Uncharacterized protein (A0A287SS50) in Hordeum vulgare

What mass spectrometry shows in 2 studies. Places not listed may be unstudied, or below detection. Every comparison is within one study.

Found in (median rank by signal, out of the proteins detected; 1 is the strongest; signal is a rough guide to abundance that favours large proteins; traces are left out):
• root tip [#33 of 3900 (1 study)]
• root [#78 of 1900 (1 study)]
• shoot [#110 of 1800 (1 study)]

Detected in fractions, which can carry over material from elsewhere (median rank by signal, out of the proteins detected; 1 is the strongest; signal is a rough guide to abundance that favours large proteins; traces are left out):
• root tip, chromosome-depleted fraction [#36 of 4200 (1 study)]
• root tip, chromosomes [#84 of 3400 (1 study)]